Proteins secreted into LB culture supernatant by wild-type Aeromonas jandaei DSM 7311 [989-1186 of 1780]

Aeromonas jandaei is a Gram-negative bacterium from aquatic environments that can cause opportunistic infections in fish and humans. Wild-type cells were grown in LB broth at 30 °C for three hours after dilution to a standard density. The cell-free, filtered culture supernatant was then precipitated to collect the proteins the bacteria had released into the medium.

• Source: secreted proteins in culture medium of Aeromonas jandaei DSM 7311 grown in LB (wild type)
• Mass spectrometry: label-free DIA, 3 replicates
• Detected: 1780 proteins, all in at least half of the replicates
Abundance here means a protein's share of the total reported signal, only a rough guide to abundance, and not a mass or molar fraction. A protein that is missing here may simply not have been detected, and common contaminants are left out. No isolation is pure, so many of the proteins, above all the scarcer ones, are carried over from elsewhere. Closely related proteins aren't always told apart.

| Id | Protein name | Abundance (ppm) |
| --- | --- | --- |
| NZ_CP149571.1_prot_WP_042029909.1_2482_[ | hypothetical_protein | 31 |
| NZ_CP149571.1_prot_WP_042030956.1_2817_[ | TatD_family_hydrolase | 31 |
| pntA | Re/Si-specific_NAD(P)(+)_transhydrogenase_subunit_alpha | 31 |
| NZ_CP149571.1_prot_WP_156128730.1_3642_[ | PA5441_family_protein | 31 |
| dxs | 1-deoxy-D-xylulose-5-phosphate_synthase | 31 |
| corC | CNNM_family_magnesium/cobalt_transport_protein_CorC | 31 |
| miaB | tRNA_(N6-isopentenyl_adenosine(37)-C2)-methylthiotransferase_MiaB | 31 |
| lipA | lipoyl_synthase | 31 |
| miaA | tRNA_(adenosine(37)-N6)-dimethylallyltransferase_MiaA | 31 |
| ispF | 2-C-methyl-D-erythritol_2,4-cyclodiphosphate_synthase | 31 |
| NZ_CP149571.1_prot_WP_042031028.1_2727_[ | thiol:disulfide_interchange_protein_DsbA/DsbL | 31 |
| NZ_CP149571.1_prot_WP_042033117.1_1935_[ | peroxiredoxin | 31 |
| coaD | pantetheine-phosphate_adenylyltransferase | 30 |
| NZ_CP149571.1_prot_WP_042032191.1_1231_[ | HAMP_domain-containing_methyl-accepting_chemotaxis_protein | 30 |
| dut | dUTP_diphosphatase | 30 |
| tldD | metalloprotease_TldD | 30 |
| NZ_CP149571.1_prot_WP_185226938.1_3234_[ | substrate-binding_periplasmic_protein | 30 |
| murE | UDP-N-acetylmuramoyl-L-alanyl-D-glutamate--2,6-diaminopimelate_ligase | 30 |
| NZ_CP149571.1_prot_WP_042032137.1_1711_[ | DUF1904_family_protein | 30 |
| NZ_CP149571.1_prot_WP_042030061.1_3792_[ | YbhB/YbcL_family_Raf_kinase_inhibitor-like_protein | 30 |
| NZ_CP149571.1_prot_WP_033114911.1_1496_[ | DUF3334_family_protein | 30 |
| NZ_CP149571.1_prot_WP_033115391.1_384_[l | penicillin-binding_transpeptidase_domain-containing_protein | 29 |
| NZ_CP149571.1_prot_WP_042032518.1_2131_[ | beta-N-acetylglucosaminidase_domain-containing_protein | 29 |
| NZ_CP149571.1_prot_WP_042032772.1_854_[l | ABC_transporter_substrate-binding_protein | 29 |
| NZ_CP149571.1_prot_WP_042030346.1_1284_[ | M3_family_metallopeptidase | 29 |
| clpA | ATP-dependent_Clp_protease_ATP-binding_subunit_ClpA | 29 |
| ffh | signal_recognition_particle_protein | 29 |
| pgeF | peptidoglycan_editing_factor_PgeF | 29 |
| deoA | thymidine_phosphorylase | 29 |
| zapA | cell_division_protein_ZapA | 29 |
| NZ_CP149571.1_prot_WP_041207881.1_2667_[ | riboflavin_synthase | 29 |
| pyrB | aspartate_carbamoyltransferase | 28 |
| mnmE | tRNA_uridine-5-carboxymethylaminomethyl(34)_synthesis_GTPase_MnmE | 28 |
| NZ_CP149571.1_prot_WP_042031013.1_2748_[ | DUF2987_domain-containing_protein | 28 |
| NZ_CP149571.1_prot_WP_042033391.1_2292_[ | 3-deoxy-7-phosphoheptulonate_synthase | 28 |
| NZ_CP149571.1_prot_WP_042030655.1_2623_[ | M17_family_metallopeptidase | 28 |
| NZ_CP149571.1_prot_WP_042033405.1_2304_[ | 6-pyruvoyl_trahydropterin_synthase_family_protein | 27 |
| NZ_CP149571.1_prot_WP_033115714.1_2643_[ | DinI_family_protein | 27 |
| NZ_CP149571.1_prot_WP_042030047.1_3812_[ | gamma-aminobutyraldehyde_dehydrogenase | 27 |
| NZ_CP149571.1_prot_WP_042030038.1_3823_[ | alpha/beta_hydrolase | 27 |
| NZ_CP149571.1_prot_WP_042030777.1_130_[l | substrate-binding_periplasmic_protein | 27 |
| ybgC | tol-pal_system-associated_acyl-CoA_thioesterase | 27 |
| yiaY | L-threonine_dehydrogenase | 27 |
| dkgB | 2,5-didehydrogluconate_reductase_DkgB | 27 |
| NZ_CP149571.1_prot_WP_042029689.1_4095_[ | ROK_family_protein | 27 |
| malZ | maltodextrin_glucosidase | 27 |
| pth | aminoacyl-tRNA_hydrolase | 27 |
| NZ_CP149571.1_prot_WP_033114573.1_3112_[ | type_III_secretion_system_chaperone_family_protein | 27 |
| NZ_CP149571.1_prot_WP_042031006.1_2761_[ | free_L-methionine_(R)-S-oxide_reductase_MsrC | 27 |
| pheA | prephenate_dehydratase | 27 |
| NZ_CP149571.1_prot_WP_042032485.1_2100_[ | manganese-dependent_inorganic_pyrophosphatase | 27 |
| prfA | peptide_chain_release_factor_1 | 27 |
| NZ_CP149571.1_prot_WP_042031112.1_743_[l | ricin-type_beta-trefoil_lectin_domain_protein | 27 |
| moaC | cyclic_pyranopterin_monophosphate_synthase_MoaC | 26 |
| NZ_CP149571.1_prot_WP_042030372.1_1045_[ | transporter_substrate-binding_domain-containing_protein | 26 |
| edd | phosphogluconate_dehydratase | 26 |
| aroG | 3-deoxy-7-phosphoheptulonate_synthase_AroG | 26 |
| trpD | anthranilate_phosphoribosyltransferase | 26 |
| mutT | 8-oxo-dGTP_diphosphatase_MutT | 26 |
| NZ_CP149571.1_prot_WP_042032443.1_2059_[ | anthranilate_synthase_component_1 | 26 |
| NZ_CP149571.1_prot_WP_042030445.1_92_[lo | DUF3369_domain-containing_protein | 26 |
| NZ_CP149571.1_prot_WP_042032977.1_1929_[ | copper_homeostasis_protein_CutC | 26 |
| NZ_CP149571.1_prot_WP_042031148.1_3250_[ | DUF2931_family_protein | 26 |
| pseB | UDP-N-acetylglucosamine_4,6-dehydratase_(inverting) | 26 |
| panB | 3-methyl-2-oxobutanoate_hydroxymethyltransferase | 26 |
| gppA | guanosine-5'-triphosphate,3'-diphosphate_diphosphatase | 26 |
| NZ_CP149571.1_prot_WP_042033153.1_3217_[ | glutamate_synthase_small_subunit_GltD_family_protein | 25 |
| sdhA | succinate_dehydrogenase_flavoprotein_subunit | 25 |
| coaA | type_I_pantothenate_kinase | 25 |
| crl | sigma_factor-binding_protein_Crl | 25 |
| NZ_CP149571.1_prot_WE862_RS07945_1497_[l | DUF2860_family_protein | 25 |
| NZ_CP149571.1_prot_WP_042032413.1_2168_[ | HD-GYP_domain-containing_protein | 25 |
| ansA | asparaginase | 25 |
| aroB | 3-dehydroquinate_synthase | 25 |
| yihI | Der_GTPase-activating_protein_YihI | 25 |
| NZ_CP149571.1_prot_WP_042032131.1_1720_[ | HAD_family_hydrolase | 25 |
| metB | cystathionine_gamma-synthase | 25 |
| NZ_CP149571.1_prot_WP_042030889.1_2903_[ | L-serine_ammonia-lyase | 25 |
| cpdA | 3',5'-cyclic-AMP_phosphodiesterase | 25 |
| NZ_CP149571.1_prot_WP_042032631.1_213_[l | DsbA_family_protein | 25 |
| NZ_CP149571.1_prot_WP_033112748.1_3959_[ | chemotaxis_protein_CheV | 25 |
| ftsY | signal_recognition_particle-docking_protein_FtsY | 25 |
| clpS | ATP-dependent_Clp_protease_adapter_ClpS | 25 |
| truD | tRNA_pseudouridine(13)_synthase_TruD | 25 |
| pmbA | metalloprotease_PmbA | 25 |
| NZ_CP149571.1_prot_WP_043851260.1_3453_[ | pyridoxal_phosphate-dependent_aminotransferase | 25 |
| NZ_CP149571.1_prot_WP_042030823.1_4007_[ | hypothetical_protein | 25 |
| dnaG | DNA_primase | 25 |
| NZ_CP149571.1_prot_WP_041207468.1_3114_[ | thymidine_kinase | 25 |
| glpA | anaerobic_glycerol-3-phosphate_dehydrogenase_subunit_A | 24 |
| queC | 7-cyano-7-deazaguanine_synthase_QueC | 24 |
| NZ_CP149571.1_prot_WP_339058692.1_290_[l | TonB-dependent_copper_receptor | 24 |
| rsmH | 16S_rRNA_(cytosine(1402)-N(4))-methyltransferase_RsmH | 24 |
| NZ_CP149571.1_prot_WP_042032458.1_2076_[ | hypothetical_protein | 24 |
| NZ_CP149571.1_prot_WP_042031953.1_899_[l | nicotinamidase | 24 |
| rbfA | 30S_ribosome-binding_factor_RbfA | 24 |
| NZ_CP149571.1_prot_WP_042032226.1_1180_[ | response_regulator_transcription_factor | 24 |
| NZ_CP149571.1_prot_WP_042030838.1_4029_[ | hypothetical_protein | 24 |
| ansB | L-asparaginase_2 | 24 |
| NZ_CP149571.1_prot_WP_042033478.1_2365_[ | cephalosporin_hydroxylase_family_protein | 24 |
| NZ_CP149571.1_prot_WP_041210257.1_122_[l | hypothetical_protein | 24 |
| NZ_CP149571.1_prot_WP_041209904.1_2300_[ | YcfL_family_putative_periplasmic_lipoprotein | 24 |
| hscA | Fe-S_protein_assembly_chaperone_HscA | 24 |
| NZ_CP149571.1_prot_WP_042031293.1_3424_[ | HD_domain-containing_phosphohydrolase | 24 |
| lepA | translation_elongation_factor_4 | 24 |
| NZ_CP149571.1_prot_WP_041210374.1_1452_[ | PilZ_domain-containing_protein | 23 |
| ovoA | 5-histidylcysteine_sulfoxide_synthase | 23 |
| rhlB | ATP-dependent_RNA_helicase_RhlB | 23 |
| NZ_CP149571.1_prot_WP_404800996.1_4038_[ | HAL/PAL/TAL_family_ammonia-lyase | 23 |
| NZ_CP149571.1_prot_WP_041210532.1_4008_[ | chemotaxis_protein | 23 |
| zapD | cell_division_protein_ZapD | 23 |
| fldB | flavodoxin_FldB | 23 |
| ruvB | Holliday_junction_branch_migration_DNA_helicase_RuvB | 23 |
| NZ_CP149571.1_prot_WP_033114285.1_3395_[ | GNAT_family_N-acetyltransferase | 23 |
| ruvX | Holliday_junction_resolvase_RuvX | 23 |
| rfbC | dTDP-4-dehydrorhamnose_3,5-epimerase | 23 |
| frdA | fumarate_reductase_(quinol)_flavoprotein_subunit | 23 |
| NZ_CP149571.1_prot_WP_042033255.1_331_[l | substrate-binding_periplasmic_protein | 23 |
| NZ_CP149571.1_prot_WP_041208382.1_2142_[ | substrate-binding_periplasmic_protein | 23 |
| NZ_CP149571.1_prot_WP_033112547.1_1156_[ | Maf_family_protein | 23 |
| fis | DNA-binding_transcriptional_regulator_Fis | 23 |
| NZ_CP149571.1_prot_WP_041210392.1_1477_[ | DnaA_ATPase_domain-containing_protein | 23 |
| NZ_CP149571.1_prot_WP_042032589.1_163_[l | enoyl-CoA_hydratase-related_protein | 22 |
| trpCF | bifunctional_indole-3-glycerol-phosphate_synthase_TrpC/phosphoribosylanthranilate_isomerase_TrpF | 22 |
| NZ_CP149571.1_prot_WP_225628355.1_3572_[ | helix-turn-helix_domain-containing_protein | 22 |
| NZ_CP149571.1_prot_WP_042030362.1_1300_[ | type_2_periplasmic-binding_domain-containing_protein | 22 |
| pyrI | aspartate_carbamoyltransferase_regulatory_subunit | 22 |
| pdxA | 4-hydroxythreonine-4-phosphate_dehydrogenase_PdxA | 22 |
| NZ_CP149571.1_prot_WP_156128650.1_3972_[ | hypothetical_protein | 22 |
| fadD | long-chain-fatty-acid--CoA_ligase_FadD | 22 |
| nfo | deoxyribonuclease_IV | 22 |
| xseB | exodeoxyribonuclease_VII_small_subunit | 22 |
| NZ_CP149571.1_prot_WP_042031742.1_1550_[ | phage_baseplate_assembly_protein_V | 22 |
| NZ_CP149571.1_prot_WP_042031536.1_3672_[ | reprolysin-like_metallopeptidase | 22 |
| NZ_CP149571.1_prot_WP_033116159.1_2065_[ | DUF190_domain-containing_protein | 22 |
| folP | dihydropteroate_synthase | 22 |
| NZ_CP149571.1_prot_WP_042029848.1_3932_[ | glyceraldehyde-3-phosphate_dehydrogenase | 22 |
| NZ_CP149571.1_prot_WP_033115180.1_3081_[ | inosine/guanosine_kinase | 22 |
| lipB | lipoyl(octanoyl)_transferase_LipB | 22 |
| aroC | chorismate_synthase | 22 |
| NZ_CP149571.1_prot_WP_082035514.1_3237_[ | UvrD-helicase_domain-containing_protein | 21 |
| NZ_CP149571.1_prot_WP_040066530.1_3203_[ | CBS_domain-containing_protein | 21 |
| NZ_CP149571.1_prot_WP_042029579.1_693_[l | DUF3313_domain-containing_protein | 21 |
| rng | ribonuclease_G | 21 |
| ubiE | bifunctional_demethylmenaquinone_methyltransferase/2-methoxy-6-polyprenyl-1,4-benzoquinol_methylase_UbiE | 21 |
| moaE | molybdopterin_synthase_catalytic_subunit_MoaE | 21 |
| NZ_CP149571.1_prot_WP_042030077.1_3776_[ | response_regulator | 21 |
| NZ_CP149571.1_prot_WE862_RS17620_3387_[l | c-type_cytochrome | 21 |
| ampD | 1,6-anhydro-N-acetylmuramyl-L-alanine_amidase_AmpD | 21 |
| NZ_CP149571.1_prot_WP_041210528.1_4013_[ | phosphoribulokinase | 21 |
| NZ_CP149571.1_prot_WP_042030064.1_3789_[ | TAXI_family_TRAP_transporter_solute-binding_subunit | 21 |
| nagC | DNA-binding_transcriptional_regulator_NagC | 21 |
| hutG | formimidoylglutamase | 21 |
| lexA | transcriptional_repressor_LexA | 20 |
| NZ_CP149571.1_prot_WP_042030987.1_2785_[ | Lon_protease_family_protein | 20 |
| NZ_CP149571.1_prot_WP_042031265.1_3389_[ | nucleoside_hydrolase | 20 |
| nudF | ADP-ribose_diphosphatase | 20 |
| tapT | type_IVa_pilus_ATPase_TapT | 20 |
| NZ_CP149571.1_prot_WP_033114013.1_1288_[ | L,D-transpeptidase_family_protein | 20 |
| NZ_CP149571.1_prot_WP_042032813.1_277_[l | HlyU_family_transcriptional_regulator | 20 |
| cobB | Sir2_family_NAD+-dependent_deacetylase | 20 |
| ispD | 2-C-methyl-D-erythritol_4-phosphate_cytidylyltransferase | 20 |
| fkpB | FKBP-type_peptidyl-prolyl_cis-trans_isomerase | 20 |
| atcC | cold_adaptation_protein_AtcC | 20 |
| NZ_CP149571.1_prot_WP_052448093.1_689_[l | hypothetical_protein | 20 |
| uspE | universal_stress_protein_UspE | 20 |
| rsmB | 16S_rRNA_(cytosine(967)-C(5))-methyltransferase_RsmB | 20 |
| NZ_CP149571.1_prot_WP_042032116.1_1745_[ | BolA_family_protein | 20 |
| NZ_CP149571.1_prot_WP_042032672.1_242_[l | mannitol-1-phosphate_5-dehydrogenase | 20 |
| NZ_CP149571.1_prot_WP_042031930.1_932_[l | DUF4124_domain-containing_protein | 20 |
| ubiK | ubiquinone_biosynthesis_accessory_factor_UbiK | 20 |
| NZ_CP149571.1_prot_WP_082035437.1_1415_[ | bifunctional_helix-turn-helix_transcriptional_regulator/GNAT_family_N-acetyltransferase | 20 |
| NZ_CP149571.1_prot_WP_042031460.1_3576_[ | RecT_family_recombinase | 20 |
| NZ_CP149571.1_prot_WP_042030507.1_19_[lo | LysM_peptidoglycan-binding_domain-containing_protein | 19 |
| frsA | esterase_FrsA | 19 |
| metJ | met_regulon_transcriptional_regulator_MetJ | 19 |
| blaOXA | OXA-12_family_class_D_beta-lactamase | 19 |
| NZ_CP149571.1_prot_WP_042030612.1_2661_[ | YaeQ_family_protein | 19 |
| glnE | bifunctional_ | 19 |
| NZ_CP149571.1_prot_WP_042030863.1_2932_[ | CBS_domain-containing_protein | 19 |
| NZ_CP149571.1_prot_WP_033113361.1_2025_[ | response_regulator | 19 |
| hemN | oxygen-independent_coproporphyrinogen_III_oxidase | 19 |
| yfiB | outer_membrane_lipoprotein_YfiB | 19 |
| NZ_CP149571.1_prot_WP_042029528.1_646_[l | ATP--cob(I)alamin_adenosyltransferase | 19 |
| nudE | ADP_compounds_hydrolase_NudE | 19 |
| NZ_CP149571.1_prot_WP_225628423.1_2960_[ | D-amino_acid_dehydrogenase | 19 |
| NZ_CP149571.1_prot_WP_042033345.1_2253_[ | Nif3-like_dinuclear_metal_center_hexameric_protein | 19 |
| nrfA | ammonia-forming_nitrite_reductase_cytochrome_c552_subunit | 19 |
| fadJ | fatty_acid_oxidation_complex_subunit_alpha_FadJ | 18 |
| NZ_CP149571.1_prot_WE862_RS12730_2434_[l | HAD-IIA_family_hydrolase | 18 |
| NZ_CP149571.1_prot_WP_042031736.1_1555_[ | hypothetical_protein | 18 |
| NZ_CP149571.1_prot_WP_052448129.1_879_[l | LysR_family_transcriptional_regulator | 18 |
| hisH | imidazole_glycerol_phosphate_synthase_subunit_HisH | 18 |
| NZ_CP149571.1_prot_WP_033115211.1_3049_[ | hypothetical_protein | 18 |
| NZ_CP149571.1_prot_WP_033112583.1_1118_[ | helix-turn-helix_transcriptional_regulator | 18 |
| NZ_CP149571.1_prot_WP_042032286.1_1097_[ | LysR_family_transcriptional_regulator | 18 |
| blrA | beta-lactam_response_regulator_transcription_factor_BlrA | 18 |
| NZ_CP149571.1_prot_WP_225628303.1_742_[l | RICIN_domain-containing_protein | 18 |